Title: Danio rerio Branchpoint-bridging protein (sf1) [A0A0R4IBT0]

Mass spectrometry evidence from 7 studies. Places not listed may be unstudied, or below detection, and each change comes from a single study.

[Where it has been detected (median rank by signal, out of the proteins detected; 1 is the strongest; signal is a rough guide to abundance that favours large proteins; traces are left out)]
embryo	rank 1400 of 3800 (1 study)
liver	rank 1700 of 5200 (1 study)
endothelial cells	rank 1100 of 2000 (1 study)
PAC2 cells	rank 2300 of 6400 (1 study)
larval trunk	rank 2600 of 5700 (1 study)
atrium	rank 3100 of 5300 (1 study)
ventricle	rank 3200 of 5000 (1 study)

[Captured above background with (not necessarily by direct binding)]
BONCAT (DBCO-agarose click) pull-downs from whole zebrafish larvae; AHA-labeled (4 mM, 48 h) vs unlabeled control: 19× (n=3)